**Chlorocebus sabaeus DST – Dystonin**

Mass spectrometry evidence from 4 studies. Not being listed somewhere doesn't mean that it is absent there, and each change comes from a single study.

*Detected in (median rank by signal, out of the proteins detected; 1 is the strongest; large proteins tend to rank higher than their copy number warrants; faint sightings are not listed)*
- Vero E6 cells  no. 390 of 5100 (2 studies, 160 to 620)
- Vero E6 cells (Chlorocebus sabaeus with Severe acute respiratory syndrome coronavirus 2)  no. 580 of 4400 (3 studies, 160 to 1600)
- COS-7 cells  no. 2800 of 7900 (1 study)